Title: eef2.1.L, Elongation factor 2 in Xenopus laevis

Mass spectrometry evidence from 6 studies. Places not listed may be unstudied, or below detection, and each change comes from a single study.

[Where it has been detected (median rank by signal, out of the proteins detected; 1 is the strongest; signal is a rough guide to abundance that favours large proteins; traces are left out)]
* oocytes  #42 of 5100 (1 study)
* animal cap blastomeres  #71 of 740 (1 study)
* blastomeres  #53 of 100 (1 study)

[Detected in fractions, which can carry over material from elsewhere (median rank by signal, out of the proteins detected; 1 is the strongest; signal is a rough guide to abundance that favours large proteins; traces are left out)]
* egg extract, sucrose gradient fraction  #27 of 2000 (1 study)
* D11 blastomere, aspirated subcellular portion  #40 of 1200 (1 study)

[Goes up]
* sperm chromatin re-isolated from Xenopus laevis egg extract | UV-C irradiated DNA vs untreated DNA | 1.8-fold (n=4)

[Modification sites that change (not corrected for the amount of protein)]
* S38 phosphorylation (Q7ZXP8): progesterone-matured Xenopus laevis oocytes injected with HA-TRIM21 mRNA | Gwl depletion vs control antibody, at germinal vesicle breakdown | 15-fold higher (n=5)
* T59 phosphorylation (Q7ZXP8): progesterone-matured Xenopus laevis oocytes injected with HA-TRIM21 mRNA | Gwl depletion vs control antibody, 4 h after germinal vesicle breakdown | 26-fold higher (n=5)